**Ornithine aminotransferase (OAT), Canis lupus**

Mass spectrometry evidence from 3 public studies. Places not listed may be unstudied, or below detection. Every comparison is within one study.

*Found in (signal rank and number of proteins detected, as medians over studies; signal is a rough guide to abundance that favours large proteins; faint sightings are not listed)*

* MDCK cells (Canis lupus familiaris with Influenza A virus)  #110 of 1300 (1 study)
* SI-6 cells (Canis lupus familiaris with Influenza A virus)  #150 of 1300 (1 study)
* endothelial colony-forming cells  #1600 of 7200 (1 study)

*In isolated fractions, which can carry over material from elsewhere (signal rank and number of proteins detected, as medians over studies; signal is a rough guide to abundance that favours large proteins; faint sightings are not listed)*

* jejunum, mucus  #540 of 3500 (1 study)
* duodenum, mucus  #580 of 3300 (1 study)
* ileum, mucus  #710 of 3100 (1 study)
* cecum, mucus  #800 of 2700 (1 study)